**RGD1310335 Similar to RIKEN cDNA C330027C09, Rattus norvegicus**

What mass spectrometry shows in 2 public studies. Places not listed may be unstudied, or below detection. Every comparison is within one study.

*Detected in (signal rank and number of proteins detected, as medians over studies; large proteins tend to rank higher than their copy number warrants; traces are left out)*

• spermatocytes	no. 2100 of 4300 (1 study)
• spermatids	no. 2200 of 4200 (1 study)
• Sertoli cells	no. 3000 of 4400 (1 study)

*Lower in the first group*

• 7-day myotubes vs undifferentiated myoblasts, in membrane-enriched fraction of rat L6 myoblast cell line differentiated into myotubes: 1.6x (n=3)